Tb927.3.5550 Intraflagellar transport protein 27 homolog in Trypanosoma brucei

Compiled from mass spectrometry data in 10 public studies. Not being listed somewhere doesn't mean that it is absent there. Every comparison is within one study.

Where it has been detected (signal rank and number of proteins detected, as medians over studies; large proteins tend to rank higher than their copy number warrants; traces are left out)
* bloodstream-form parasites (Trypanosoma brucei brucei with Mus musculus) [no. 280 of 5300 (1 study)]
* cultured cells [no. 840 of 3500 (7 studies, 570 to 1500)]
* bloodstream form [no. 1200 of 3900 (1 study)]

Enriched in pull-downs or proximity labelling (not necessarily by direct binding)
* mtTF1-myc pull-down (tetracycline-induced) vs uninduced control pull-down [anti-Myc pull-downs from digitonin-extracted mitochondria-enriched lysates of procyclic Trypanosoma brucei cells]: quantified only in mtTF1-myc induced (n=3)